# Adenine nucleotides and NAD cofactors in aerobically grown Streptococcus mutans UA159

Wild-type Streptococcus mutans UA159 was grown in air and harvested in mid-exponential phase. Adenine nucleotides and nicotinamide cofactors were measured by targeted LC-MS/MS. The NADH/NAD+ balance is closely tied to fermentation and to oxygen stress, because NADH oxidase uses oxygen to regenerate NAD+.

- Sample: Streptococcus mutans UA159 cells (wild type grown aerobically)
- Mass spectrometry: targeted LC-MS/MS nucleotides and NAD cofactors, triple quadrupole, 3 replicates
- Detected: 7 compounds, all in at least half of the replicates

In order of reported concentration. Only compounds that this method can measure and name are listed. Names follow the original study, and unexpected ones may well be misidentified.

NAD+; ATP; ADP; AMP; NADP+; Nicotinamide; NADH.

NAD+ has the largest share and NADH the smallest, which suggests an oxidised cofactor pool under aerobic growth. ATP and NADH can degrade during extraction, so their levels may be underestimated.